# Pseudomonas putida cheR3, Putative methyltransferase Cher3

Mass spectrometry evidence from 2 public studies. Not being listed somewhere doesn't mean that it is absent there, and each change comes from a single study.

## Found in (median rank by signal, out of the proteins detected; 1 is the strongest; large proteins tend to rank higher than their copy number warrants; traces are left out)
  cultured cells | no. 2400 of 3700 (1 study)

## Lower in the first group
  24 h vs 8 h in deepwell plates, in Pseudomonas putida KT2440 engineered strain 2595: quantified only in deepwell 8 h (n=3)
  24 h vs 8 h in tubes, in Pseudomonas putida KT2440 engineered strain 2595: 2.2× (n=3)